NCU07362 L-lactate ferricytochrome c oxidoreductase in Neurospora crassa [Q7S0C1]

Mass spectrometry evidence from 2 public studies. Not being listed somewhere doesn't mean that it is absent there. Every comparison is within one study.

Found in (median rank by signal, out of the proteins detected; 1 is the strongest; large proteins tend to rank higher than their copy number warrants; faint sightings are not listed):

conidia: no. 900 of 3600 (1 study)
cultured cells: no. 2100 of 3600 (1 study)
mycelium: no. 2500 of 3600 (1 study)